**RNA-bound proteins recovered by OOPS from Escherichia coli K-12 DH5α: early stationary versus exponential phase**

E. coli DH5α grown in M9 salts with 10% LB was UV cross-linked at 254 nm at an optical density of 0.4 (exponential) or 1.4 (early stationary). Protein-RNA adducts were recovered from the phenol-chloroform interphase (OOPS) and quantified with TMT tags. Recovery reflects both a protein's abundance and its RNA binding, so comparison with total protein levels is needed to infer changed binding.

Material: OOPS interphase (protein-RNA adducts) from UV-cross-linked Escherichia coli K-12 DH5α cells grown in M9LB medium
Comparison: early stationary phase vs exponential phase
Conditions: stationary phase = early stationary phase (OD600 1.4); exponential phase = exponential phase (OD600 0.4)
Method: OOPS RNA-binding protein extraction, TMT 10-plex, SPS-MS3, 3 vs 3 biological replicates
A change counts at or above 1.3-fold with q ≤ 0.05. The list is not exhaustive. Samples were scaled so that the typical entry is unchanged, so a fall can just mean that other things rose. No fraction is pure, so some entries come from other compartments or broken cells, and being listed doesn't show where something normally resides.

Of 1051 proteins compared, 220 were higher and 202 lower in “stationary phase” than in “exponential phase”.

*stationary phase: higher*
Gene name	Protein name	Factor	Consistent replicates
hyaA	Hydrogenase-1 small chain	7.6×	3/3
aroF	Phospho-2-dehydro-3-deoxyheptonate aldolase, Tyr-sensitive	5.2×	3/3
hyaB	Hydrogenase-1 large chain	5×	3/3
argH	Argininosuccinate lyase	4.3×	3/3
metE	5-methyltetrahydropteroyltriglutamate--homocysteine methyltransferase	4.2×	3/3
clpB	Chaperone protein ClpB	3.9×	3/3
yqjI	Transcriptional regulator YqjI	3.9×	3/3
rmf	Ribosome modulation factor	3.7×	3/3
hpf	Ribosome hibernation promoting factor	3.6×	3/3
argA	Amino-acid acetyltransferase	3.6×	3/3
dnaK	Chaperone protein DnaK	3.3×	3/3
argI	Ornithine carbamoyltransferase subunit I	3.3×	3/3
gadA	Glutamate decarboxylase alpha	3.2×	3/3
pflB	Formate acetyltransferase 1	3.2×	3/3
grcA	Autonomous glycyl radical cofactor	3×	3/3
artJ	ABC transporter arginine-binding protein 1	2.9×	3/3
trpC	Tryptophan biosynthesis protein TrpCF	2.9×	3/3
aidB	Putative acyl-CoA dehydrogenase AidB	2.8×	3/3
metAS	Homoserine O-succinyltransferase	2.8×	3/3
tyrA	T-protein	2.8×	3/3
yfcZ	UPF0381 protein YfcZ	2.7×	3/3
trpE	Anthranilate synthase component 1	2.7×	3/3
iadA	Isoaspartyl dipeptidase	2.7×	3/3
bglX	Periplasmic beta-glucosidase	2.7×	3/3
htpG	Chaperone protein HtpG	2.5×	3/3
yegP	UPF0339 protein YegP	2.5×	3/3
rpoH	RNA polymerase sigma factor RpoH	2.5×	3/3
ydcY	Uncharacterized protein YdcY	2.5×	3/3
appA	Phytase AppA	2.5×	3/3
yjjV	Uncharacterized metal-dependent hydrolase YjjV	2.4×	3/3
dmlA	D-malate dehydrogenase [decarboxylating]	2.4×	3/3
uspD	Universal stress protein D	2.4×	3/3
trhP	tRNA hydroxylation protein P	2.4×	3/3
ycjX	Ras-like GTPase YcjX	2.4×	3/3
ldhA	D-lactate dehydrogenase	2.3×	3/3
ynhG	Probable L,D-transpeptidase YnhG	2.3×	3/3
ybeL	Uncharacterized protein YbeL	2.3×	3/3
hslU	ATP-dependent protease ATPase subunit HslU	2.2×	3/3
ftsI	Peptidoglycan D,D-transpeptidase FtsI	2.2×	3/3
yedP	Mannosyl-3-phosphoglycerate phosphatase	2.2×	3/3
yjbJ	UPF0337 protein YjbJ	2.2×	3/3
metF	5,10-methylenetetrahydrofolate reductase	2.2×	3/3
yjbR	Uncharacterized protein YjbR	2.2×	3/3
yeaH	UPF0229 protein YeaH	2.2×	3/3
glpA	Anaerobic glycerol-3-phosphate dehydrogenase subunit A	2.2×	3/3
yghU	Disulfide-bond oxidoreductase YghU	2.2×	3/3
yafD	UPF0294 protein YafD	2.2×	3/3
fumB	Fumarate hydratase class I, anaerobic	2.1×	3/3
ilvC	Ketol-acid reductoisomerase (NADP(+))	2.1×	3/3
argG	Argininosuccinate synthase	2.1×	3/3
pgl	6-phosphogluconolactonase	2.1×	3/3
adhP	Alcohol dehydrogenase, propanol-preferring	2.1×	3/3
trpA	Tryptophan synthase alpha chain	2.1×	3/3
wrbA	NAD(P)H dehydrogenase (quinone)	2×	3/3
kbp	Potassium binding protein Kbp	2×	3/3
ftsK	DNA translocase FtsK	2×	3/3
ybeZ	PhoH-like protein	2×	3/3
yniA	Probable ketoamine kinase YniA	2×	3/3
appY	HTH-type transcriptional regulator AppY	2×	3/3
cbpA	Curved DNA-binding protein	2×	3/3
dps	DNA protection during starvation protein	2×	3/3
yiiS	UPF0381 protein YiiS	2×	3/3
argE	Acetylornithine deacetylase	2×	3/3
copA	Copper-exporting P-type ATPase	1.9×	3/3
tilS	tRNA(Ile)-lysidine synthase	1.9×	3/3
glgB	1,4-alpha-glucan branching enzyme GlgB	1.9×	3/3
gatY	D-tagatose-1,6-bisphosphate aldolase subunit GatY	1.9×	3/3
entB	Enterobactin synthase component B	1.9×	3/3
yajO	1-deoxyxylulose-5-phosphate synthase YajO	1.9×	3/3
cysN	Sulfate adenylyltransferase subunit 1	1.9×	3/3
yciW	Uncharacterized protein YciW	1.9×	3/3
yfiF	Uncharacterized tRNA/rRNA methyltransferase YfiF	1.9×	3/3
pepT	Peptidase T	1.8×	3/3
hslV	ATP-dependent protease subunit HslV	1.8×	3/3
argB	Acetylglutamate kinase	1.8×	3/3
cysH	Phosphoadenosine 5'-phosphosulfate reductase	1.8×	3/3
yeaG	Serine/threonine kinase YeaG	1.8×	3/3
entE	Enterobactin synthase component E	1.8×	3/3
sseA	3-mercaptopyruvate sulfurtransferase	1.8×	3/3
ycdX	Probable phosphatase YcdX	1.8×	3/3
deoC	Deoxyribose-phosphate aldolase	1.8×	3/3
metN	Methionine import ATP-binding protein MetN	1.8×	3/3
argD	Acetylornithine/succinyldiaminopimelate aminotransferase	1.8×	3/3
grxB	Glutaredoxin 2	1.8×	3/3
epmB	L-lysine 2,3-aminomutase	1.8×	3/3
yciO	Uncharacterized protein YciO	1.8×	3/3
cdd	Cytidine deaminase	1.8×	3/3
psiF	Phosphate starvation-inducible protein PsiF	1.7×	3/3
uspF	Universal stress protein F	1.7×	3/3
thrA	Bifunctional aspartokinase/homoserine dehydrogenase 1	1.7×	3/3
csrA	Carbon storage regulator	1.7×	3/3
elaB	Protein ElaB	1.7×	3/3
zur	Zinc uptake regulation protein	1.7×	3/3
metL	Bifunctional aspartokinase/homoserine dehydrogenase 2	1.7×	3/3
rnm	5'-3' exoribonuclease Rnm	1.7×	3/3
pssA	CDP-diacylglycerol--serine O-phosphatidyltransferase PssA	1.7×	3/3
thrC	Threonine synthase	1.7×	3/3
yicH	AsmA family protein YicH	1.7×	3/3
ygiW	Protein YgiW	1.7×	3/3
yhhX	Uncharacterized oxidoreductase YhhX	1.7×	3/3
deoB	Phosphopentomutase	1.7×	3/3
ymdB	O-acetyl-ADP-ribose deacetylase	1.6×	3/3
nudC	NAD-capped RNA hydrolase NudC	1.6×	3/3
metK	S-adenosylmethionine synthase	1.6×	3/3
mutM	Formamidopyrimidine-DNA glycosylase	1.6×	3/3
nrdD	Anaerobic ribonucleoside-triphosphate reductase	1.6×	3/3
ppk	Polyphosphate kinase	1.6×	3/3
rpoD	RNA polymerase sigma factor RpoD	1.6×	3/3
lhr	Lhr helicase/uracil glycosylase	1.6×	3/3
alaC	Glutamate-pyruvate aminotransferase AlaC	1.6×	3/3
mscK	Mechanosensitive channel MscK	1.6×	3/3
yccU	Uncharacterized protein YccU	1.6×	3/3
pxpC	5-oxoprolinase subunit C	1.6×	3/3
darP	Dual-action ribosomal maturation protein DarP	1.6×	3/3
gadC	Glutamate/gamma-aminobutyrate antiporter	1.6×	3/3
glnG	DNA-binding transcriptional regulator NtrC	1.6×	3/3
mug	G/U mismatch-specific DNA glycosylase	1.6×	3/3
mfd	Transcription-repair-coupling factor	1.6×	3/3
malP	Maltodextrin phosphorylase	1.6×	3/3
slp	Outer membrane protein Slp	1.6×	3/3
uvrA	UvrABC system protein A	1.5×	3/3
entF	Enterobactin synthase component F	1.5×	3/3
otsA	Trehalose-6-phosphate synthase	1.5×	3/3
lysU	Lysine--tRNA ligase, heat inducible	1.5×	3/3
glnS	Glutamine--tRNA ligase	1.5×	3/3
glgP	Glycogen phosphorylase	1.5×	3/3
yihD	Protein YihD	1.5×	3/3
nnr	Bifunctional NAD(P)H-hydrate repair enzyme Nnr	1.5×	3/3
msyB	Acidic protein MsyB	1.5×	3/3
lpxA	Acyl-[acyl-carrier-protein]--UDP-N-acetylglucosamine O-acyltransferase	1.5×	3/3
grxC	Glutaredoxin 3	1.5×	3/3
cysD	Sulfate adenylyltransferase subunit 2	1.5×	3/3
gadB	Glutamate decarboxylase beta	1.5×	3/3
manX	PTS system mannose-specific EIIAB component	1.5×	3/3
cnoX	Chaperedoxin	1.5×	3/3
ygaM	Uncharacterized protein YgaM	1.5×	3/3
cra	Catabolite repressor/activator	1.5×	3/3
cca	Multifunctional CCA protein	1.5×	3/3
groEL	Chaperonin GroEL	1.5×	3/3
selD	Selenide, water dikinase	1.5×	3/3
uvrC	UvrABC system protein C	1.5×	3/3
yggS	Pyridoxal phosphate homeostasis protein	1.5×	3/3
chaB	Putative cation transport regulator ChaB	1.5×	3/3
mprA	Transcriptional repressor MprA	1.5×	3/3
rpmE	Large ribosomal subunit protein bL31	1.5×	3/3
rhlB	ATP-dependent RNA helicase RhlB	1.5×	3/3
yciK	Uncharacterized oxidoreductase YciK	1.5×	3/3
trpB	Tryptophan synthase beta chain	1.5×	3/3
rluE	Ribosomal large subunit pseudouridine synthase E	1.4×	3/3
gloB	Hydroxyacylglutathione hydrolase GloB	1.4×	3/3
uspE	Universal stress protein E	1.4×	3/3
pflA	Pyruvate formate-lyase 1-activating enzyme	1.4×	3/3
ycfP	UPF0227 protein YcfP	1.4×	3/3
sra	Stationary-phase-induced ribosome-associated protein	1.4×	3/3
dhaL	PEP-dependent dihydroxyacetone kinase, ADP-binding subunit DhaL	1.4×	3/3
fiu	Catecholate siderophore receptor Fiu	1.4×	3/3
ribD	Riboflavin biosynthesis protein RibD	1.4×	3/3
ppiC	Peptidyl-prolyl cis-trans isomerase C	1.4×	3/3
hslR	Heat shock protein 15	1.4×	3/3
ribC	Riboflavin synthase	1.4×	3/3
ypfJ	Uncharacterized protein YpfJ	1.4×	3/3
hisB	Histidine biosynthesis bifunctional protein HisB	1.4×	3/3
prfA	Peptide chain release factor RF1	1.4×	3/3
recG	ATP-dependent DNA helicase RecG	1.4×	3/3
ydcF	Protein YdcF	1.4×	3/3
hslO	33 kDa chaperonin	1.4×	3/3
rng	Ribonuclease G	1.4×	3/3
tyrS	Tyrosine--tRNA ligase	1.4×	3/3
rbsK	Ribokinase	1.4×	3/3
ftsN	Cell division protein FtsN	1.4×	3/3
aroG	Phospho-2-dehydro-3-deoxyheptonate aldolase, Phe-sensitive	1.4×	3/3
gpsA	Glycerol-3-phosphate dehydrogenase [NAD(P)+]	1.4×	3/3
moaB	Molybdenum cofactor biosynthesis protein B	1.4×	3/3
gloC	Hydroxyacylglutathione hydrolase GloC	1.4×	3/3
asnB	Asparagine synthetase B [glutamine-hydrolyzing]	1.4×	3/3
nadC	Nicotinate-nucleotide pyrophosphorylase [carboxylating]	1.4×	3/3
raiA	Ribosome-associated inhibitor A	1.4×	3/3
dapF	Diaminopimelate epimerase	1.4×	3/3
otsB	Trehalose-6-phosphate phosphatase	1.4×	3/3
ung	Uracil-DNA glycosylase	1.4×	3/3
yidR	Uncharacterized protein YidR	1.4×	3/3
clpX	ATP-dependent Clp protease ATP-binding subunit ClpX	1.4×	3/3
hfq	RNA-binding protein Hfq	1.4×	3/3
nagC	DNA-binding transcriptional dual regulator NagC	1.4×	3/3
rsmC	Ribosomal RNA small subunit methyltransferase C	1.4×	3/3
yeaO	Uncharacterized protein YeaO	1.4×	3/3
rpoS	RNA polymerase sigma factor RpoS	1.4×	3/3
glgA	Glycogen synthase	1.4×	3/3
poxB	Pyruvate dehydrogenase [ubiquinone]	1.4×	3/3
ydhS	Uncharacterized protein YdhS	1.4×	3/3
yecA	Uncharacterized protein YecA	1.4×	3/3
ridA	2-iminobutanoate/2-iminopropanoate deaminase	1.4×	3/3
uvrB	UvrABC system protein B	1.4×	3/3
yjdC	HTH-type transcriptional regulator YjdC	1.4×	3/3
der	GTPase Der	1.4×	3/3
hisH	Imidazole glycerol phosphate synthase subunit HisH	1.3×	3/3
ybiB	Uncharacterized protein YbiB	1.3×	3/3
helD	DNA helicase IV	1.3×	3/3
phrB	Deoxyribodipyrimidine photo-lyase	1.3×	3/3
dnaX	DNA polymerase III subunit tau	1.3×	3/3
purC	Phosphoribosylaminoimidazole-succinocarboxamide synthase	1.3×	3/3
dcm	DNA-cytosine methyltransferase	1.3×	3/3
rsmI	Ribosomal RNA small subunit methyltransferase I	1.3×	3/3
ycbX	Uncharacterized protein YcbX	1.3×	3/3
rob	Right origin-binding protein	1.3×	3/3
fpr	Flavodoxin/ferredoxin--NADP reductase	1.3×	3/3
groES	Co-chaperonin GroES	1.3×	3/3
yggX	Probable Fe(2+)-trafficking protein	1.3×	3/3
cfa	Cyclopropane-fatty-acyl-phospholipid synthase	1.3×	3/3
dcd	dCTP deaminase	1.3×	3/3
ygfZ	tRNA-modifying protein YgfZ	1.3×	3/3
aroH	Phospho-2-dehydro-3-deoxyheptonate aldolase, Trp-sensitive	1.3×	3/3
msrA	Peptide methionine sulfoxide reductase MsrA	1.3×	3/3
talA	Transaldolase A	1.3×	3/3
yicC	Endoribonuclease YicC	1.3×	3/3
gpmB	Probable phosphoglycerate mutase GpmB	1.3×	3/3
xseA	Exodeoxyribonuclease 7 large subunit	1.3×	3/3
rph	Truncated inactive ribonuclease PH	1.3×	3/3
fmt	Methionyl-tRNA formyltransferase	1.3×	3/3
serS	Serine--tRNA ligase	1.3×	3/3

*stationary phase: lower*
Gene	Protein name	Factor	Consistent replicates
sdaC	Serine transporter SdaC	3.2×	3/3
cyoA	Cytochrome bo(3) ubiquinol oxidase subunit 2	2.8×	3/3
deaD	ATP-dependent RNA helicase DeaD	2.6×	3/3
rpsT	Small ribosomal subunit protein bS20	2.5×	3/3
trhO	tRNA uridine(34) hydroxylase	2.4×	3/3
ndk	Nucleoside diphosphate kinase	2.3×	3/3
clpA	ATP-dependent Clp protease ATP-binding subunit ClpA	2.3×	3/3
atpD	ATP synthase subunit beta	2.3×	3/3
aceA	Isocitrate lyase	2.2×	3/3
sdhB	Succinate dehydrogenase iron-sulfur subunit	2.2×	3/3
pal	Peptidoglycan-associated lipoprotein	2.1×	3/3
osmY	Osmotically-inducible protein Y	2.1×	3/3
rlhA	23S rRNA 5-hydroxycytidine C2501 synthase	2.1×	3/3
secF	Protein translocase subunit SecF	2.1×	3/3
sucA	2-oxoglutarate dehydrogenase E1 component	2.1×	3/3
nuoC	NADH-quinone oxidoreductase subunit C/D	2.1×	3/3
fhuA	Ferrichrome outer membrane transporter/phage receptor	2×	3/3
nuoE	NADH-quinone oxidoreductase subunit E	2×	3/3
rplQ	Large ribosomal subunit protein bL17	2×	3/3
secD	Protein translocase subunit SecD	2×	3/3
rpsQ	Small ribosomal subunit protein uS17	2×	3/3
sucD	Succinate--CoA ligase [ADP-forming] subunit alpha	2×	3/3
erpA	Iron-sulfur cluster insertion protein ErpA	1.9×	3/3
sucB	Dihydrolipoyllysine-residue succinyltransferase component of 2-oxoglutarate dehydrogenase complex	1.9×	3/3
rpsD	Small ribosomal subunit protein uS4	1.9×	3/3
bisC	Biotin sulfoxide reductase	1.9×	3/3
iscU	Iron-sulfur cluster assembly scaffold protein IscU	1.9×	3/3
ompT	Protease 7	1.9×	3/3
efeO	Iron uptake system component EfeO	1.9×	3/3
pyrD	Dihydroorotate dehydrogenase (quinone)	1.9×	3/3
rpsP	Small ribosomal subunit protein bS16	1.9×	3/3
ppnN	Pyrimidine/purine nucleotide 5'-monophosphate nucleosidase	1.9×	3/3
cspA	Cold shock protein CspA	1.9×	3/3
ompF	Outer membrane porin F	1.9×	3/3
msrB	Peptide methionine sulfoxide reductase MsrB	1.9×	3/3
acnB	Aconitate hydratase B	1.9×	3/3
bamA	Outer membrane protein assembly factor BamA	1.9×	3/3
yidC	Membrane protein insertase YidC	1.8×	3/3
sucC	Succinate--CoA ligase [ADP-forming] subunit beta	1.8×	3/3
tsx	Nucleoside-specific channel-forming protein Tsx	1.8×	3/3
aceB	Malate synthase A	1.8×	3/3
tpx	Thiol peroxidase	1.8×	3/3
atpG	ATP synthase gamma chain	1.8×	3/3
dppA	Dipeptide-binding protein	1.8×	3/3
mdh	Malate dehydrogenase	1.8×	3/3
ppiD	Periplasmic chaperone PpiD	1.8×	3/3
pheA	Bifunctional chorismate mutase/prephenate dehydratase	1.8×	3/3
sodA	Superoxide dismutase [Mn]	1.8×	3/3
ybaY	Uncharacterized lipoprotein YbaY	1.8×	3/3
ynfB	UPF0482 protein YnfB	1.7×	3/3
pheT	Phenylalanine--tRNA ligase beta subunit	1.7×	3/3
rpmG	Large ribosomal subunit protein bL33	1.7×	3/3
rdgB	dITP/XTP pyrophosphatase	1.7×	3/3
atpA	ATP synthase subunit alpha	1.7×	3/3
gcd	Quinoprotein glucose dehydrogenase	1.7×	3/3
secB	Protein-export protein SecB	1.7×	3/3
miaB	tRNA-2-methylthio-N(6)-dimethylallyladenosine synthase	1.7×	3/3
btuB	Vitamin B12 transporter BtuB	1.7×	3/3
rplJ	Large ribosomal subunit protein uL10	1.7×	3/3
tolC	Outer membrane protein TolC	1.7×	3/3
cspB	Cold shock-like protein CspB	1.7×	3/3
dcrB	Inner membrane lipoprotein DcrB	1.7×	3/3
rpsS	Small ribosomal subunit protein uS19	1.7×	3/3
dsbA	Thiol:disulfide interchange protein DsbA	1.7×	3/3
nuoB	NADH-quinone oxidoreductase subunit B	1.7×	3/3
sdhA	Succinate dehydrogenase flavoprotein subunit	1.7×	3/3
lipA	Lipoyl synthase	1.7×	3/3
rplR	Large ribosomal subunit protein uL18	1.6×	3/3
pepQ	Xaa-Pro dipeptidase	1.6×	3/3
mipA	MltA-interacting protein	1.6×	3/3
yajC	Sec translocon accessory complex subunit YajC	1.6×	3/3
yceD	Large ribosomal RNA subunit accumulation protein YceD	1.6×	3/3
rpmB	Large ribosomal subunit protein bL28	1.6×	3/3
lptD	LPS-assembly protein LptD	1.6×	3/3
secE	Protein translocase subunit SecE	1.6×	3/3
icd	Isocitrate dehydrogenase [NADP]	1.6×	3/3
wbbK	Putative glycosyltransferase WbbK	1.6×	3/3
pyrG	CTP synthase	1.6×	3/3
hscA	Chaperone protein HscA	1.6×	3/3
bamC	Outer membrane protein assembly factor BamC	1.6×	3/3
pheS	Phenylalanine--tRNA ligase alpha subunit	1.6×	3/3
yciH	Uncharacterized protein YciH	1.6×	3/3
atpH	ATP synthase subunit delta	1.6×	3/3
leuC	3-isopropylmalate dehydratase large subunit	1.6×	3/3
rplY	Large ribosomal subunit protein bL25	1.6×	3/3
nuoG	NADH-quinone oxidoreductase subunit G	1.6×	3/3
lpdA	Dihydrolipoyl dehydrogenase	1.5×	3/3
ygiM	Uncharacterized protein YgiM	1.5×	3/3
rpsE	Small ribosomal subunit protein uS5	1.5×	3/3
pepB	Peptidase B	1.5×	3/3
cyoB	Cytochrome bo(3) ubiquinol oxidase subunit 1	1.5×	3/3
rplX	Large ribosomal subunit protein uL24	1.5×	3/3
nuoF	NADH-quinone oxidoreductase subunit F	1.5×	3/3
potD	Spermidine/putrescine-binding periplasmic protein	1.5×	3/3
rplM	Large ribosomal subunit protein uL13	1.5×	3/3
yiaF	Uncharacterized protein YiaF	1.5×	3/3
lolA	Outer-membrane lipoprotein carrier protein	1.5×	3/3
insH6	Transposase InsH for insertion sequence element IS5H	1.5×	3/3
gcvT	Aminomethyltransferase	1.5×	3/3
wbbJ	Putative lipopolysaccharide biosynthesis O-acetyl transferase WbbJ	1.5×	3/3
rpoA	DNA-directed RNA polymerase subunit alpha	1.5×	3/3
ycaO	Ribosomal protein S12 methylthiotransferase accessory factor YcaO	1.5×	3/3
mdoG	Glucans biosynthesis protein G	1.5×	3/3
fusA	Elongation factor G	1.5×	3/3
fimB	Type 1 fimbriae regulatory protein FimB	1.5×	3/3
amn	AMP nucleosidase	1.5×	3/3
leuB	3-isopropylmalate dehydrogenase	1.5×	3/3
atpF	ATP synthase subunit b	1.5×	3/3
dppF	Dipeptide transport ATP-binding protein DppF	1.5×	3/3
prc	Tail-specific protease	1.5×	3/3
rpmA	Large ribosomal subunit protein bL27	1.5×	3/3
guaA	GMP synthase [glutamine-hydrolyzing]	1.5×	3/3
plsB	Glycerol-3-phosphate acyltransferase	1.5×	3/3
galM	Aldose 1-epimerase	1.5×	3/3
acrA	Multidrug efflux pump subunit AcrA	1.5×	3/3
ompA	Outer membrane protein A	1.5×	3/3
fkpA	FKBP-type peptidyl-prolyl cis-trans isomerase FkpA	1.5×	3/3
cspE	Cold shock-like protein CspE	1.5×	3/3
trmJ	tRNA (cytidine/uridine-2'-O-)-methyltransferase TrmJ	1.5×	3/3
nusA	Transcription termination/antitermination protein NusA	1.5×	3/3
rdgC	Recombination-associated protein RdgC	1.5×	3/3
nuoI	NADH-quinone oxidoreductase subunit I	1.5×	3/3
purA	Adenylosuccinate synthetase	1.5×	3/3
def	Peptide deformylase	1.4×	3/3
iscS	Cysteine desulfurase IscS	1.4×	3/3
kbl	2-amino-3-ketobutyrate coenzyme A ligase	1.4×	3/3
hflC	Modulator of FtsH protease HflC	1.4×	3/3
yhgF	Protein YhgF	1.4×	3/3
dusB	tRNA-dihydrouridine synthase B	1.4×	3/3
gltB	Glutamate synthase [NADPH] large chain	1.4×	3/3
yfaY	NMN amidohydrolase-like protein YfaY	1.4×	3/3
gcvH	Glycine cleavage system H protein	1.4×	3/3
folC	Dihydrofolate synthase/folylpolyglutamate synthase	1.4×	3/3
aspC	Aspartate aminotransferase	1.4×	3/3
ppx	Exopolyphosphatase	1.4×	3/3
dacA	D-alanyl-D-alanine carboxypeptidase DacA	1.4×	3/3
nth	Endonuclease III	1.4×	3/3
secY	Protein translocase subunit SecY	1.4×	3/3
tas	Protein tas	1.4×	3/3
adeP	Adenine permease AdeP	1.4×	3/3
rpsF	Small ribosomal subunit protein bS6	1.4×	3/3
degP	Periplasmic serine endoprotease DegP	1.4×	3/3
slyB	Outer membrane lipoprotein SlyB	1.4×	3/3
ftnA	Bacterial non-heme ferritin	1.4×	3/3
upp	Uracil phosphoribosyltransferase	1.4×	3/3
fabG	3-oxoacyl-[acyl-carrier-protein] reductase FabG	1.4×	3/3
gnd	6-phosphogluconate dehydrogenase, decarboxylating	1.4×	3/3
typA	GTP-binding protein TypA/BipA	1.4×	3/3
wzzB	Chain length determinant protein	1.4×	3/3
malZ	Maltodextrin glucosidase	1.4×	3/3
rraA	Regulator of ribonuclease activity A	1.4×	3/3
ydgH	Protein YdgH	1.4×	3/3
intS	Prophage integrase IntS	1.4×	3/3
ttcA	tRNA-cytidine(32) 2-sulfurtransferase	1.4×	3/3
talB	Transaldolase B	1.4×	3/3
tolB	Tol-Pal system protein TolB	1.4×	3/3
rplA	Large ribosomal subunit protein uL1	1.4×	3/3
rnb	Exoribonuclease 2	1.4×	3/3
proXp-y	Multifunctional Ser/Thr-tRNA deacylase ProXp-y	1.4×	3/3
fruB	Multiphosphoryl transfer protein	1.4×	3/3
dppD	Dipeptide transport ATP-binding protein DppD	1.4×	3/3
ilvD	Dihydroxy-acid dehydratase	1.4×	3/3
ppa	Inorganic pyrophosphatase	1.4×	3/3
glmM	Phosphoglucosamine mutase	1.4×	3/3
rplW	Large ribosomal subunit protein uL23	1.4×	3/3
artI	Putative ABC transporter arginine-binding protein 2	1.4×	3/3
glpK	Glycerol kinase	1.4×	3/3
ydbK	Probable pyruvate-flavodoxin oxidoreductase	1.4×	3/3
zwf	Glucose-6-phosphate 1-dehydrogenase	1.4×	3/3
nfo	Endonuclease 4	1.4×	3/3
aroK	Shikimate kinase 1	1.4×	3/3
yibL	Uncharacterized protein YibL	1.4×	3/3
rnr	Ribonuclease R	1.4×	3/3
yfgM	Ancillary SecYEG translocon subunit	1.4×	3/3
eda	KHG/KDPG aldolase	1.3×	3/3
acnA	Aconitate hydratase A	1.3×	3/3
dnaE	DNA polymerase III subunit alpha	1.3×	3/3
rpsO	Small ribosomal subunit protein uS15	1.3×	3/3
purB	Adenylosuccinate lyase	1.3×	3/3
speA	Biosynthetic arginine decarboxylase	1.3×	3/3
rpmF	Large ribosomal subunit protein bL32	1.3×	3/3
rlmG	Ribosomal RNA large subunit methyltransferase G	1.3×	3/3
rimP	Ribosome maturation factor RimP	1.3×	3/3
rpsU	Small ribosomal subunit protein bS21	1.3×	3/3
gltA	Citrate synthase	1.3×	3/3
rplI	Large ribosomal subunit protein bL9	1.3×	3/3
fumA	Fumarate hydratase class I, aerobic	1.3×	3/3
recJ	Single-stranded-DNA-specific exonuclease RecJ	1.3×	3/3
nfi	Endonuclease V	1.3×	3/3
rplD	Large ribosomal subunit protein uL4	1.3×	3/3
lpoA	Penicillin-binding protein activator LpoA	1.3×	3/3
purE	N5-carboxyaminoimidazole ribonucleotide mutase	1.3×	3/3
nrdA	Ribonucleoside-diphosphate reductase 1 subunit alpha	1.3×	3/3
rpsC	Small ribosomal subunit protein uS3	1.3×	3/3
glmS	Glutamine--fructose-6-phosphate aminotransferase [isomerizing]	1.3×	3/3
purL	Phosphoribosylformylglycinamidine synthase	1.3×	3/3
mlaC	Intermembrane phospholipid transport system binding protein MlaC	1.3×	3/3
nusB	Transcription antitermination protein NusB	1.3×	3/3
ybjX	Uncharacterized protein YbjX	1.3×	3/3
fabA	3-hydroxydecanoyl-[acyl-carrier-protein] dehydratase	1.3×	3/3
fabF	3-oxoacyl-[acyl-carrier-protein] synthase 2	1.3×	3/3
yehS	Uncharacterized protein YehS	1.3×	3/3

In stationary cells more of the chaperones HtpG, DnaK and ClpB, the ribosome hibernation factors Rmf and Hpf, hydrogenase-1 and enzymes of arginine and aromatic amino acid synthesis are recovered with RNA. Several ribosomal proteins (bS20, uS17, uS4, bL17), the RNA helicase DeaD and TCA cycle enzymes such as SucA, SucB, SucD and SdhB are recovered less.